Macaca mulatta VPS13A, Vacuolar protein sorting 13 homolog A [F7AQS2]

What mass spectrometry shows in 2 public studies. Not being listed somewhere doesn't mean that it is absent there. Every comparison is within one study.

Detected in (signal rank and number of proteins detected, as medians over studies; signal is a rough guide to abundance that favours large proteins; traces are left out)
* stomach — #1800 of 6600 (1 study)
* seminal plasma — #930 of 1600 (1 study)
* hippocampus — #1900 of 5800 (1 study)
* adrenal gland — #2100 of 7100 (1 study)
* supramarginal gyrus — #2000 of 6200 (1 study)
* aortic arch — #1800 of 4800 (1 study)
* thyroid gland — #2000 of 5000 (1 study)
* kidney — #2400 of 5900 (1 study)
* superior temporal gyrus — #2500 of 6000 (1 study)
* frontal pole — #2600 of 6000 (1 study)
* pancreas — #2800 of 5300 (1 study)
* thymus — #3200 of 6800 (1 study)
* pituitary gland — #3500 of 7200 (1 study)
* hypothalamus — #3500 of 6100 (1 study)
* fallopian tube — #4100 of 6400 (1 study)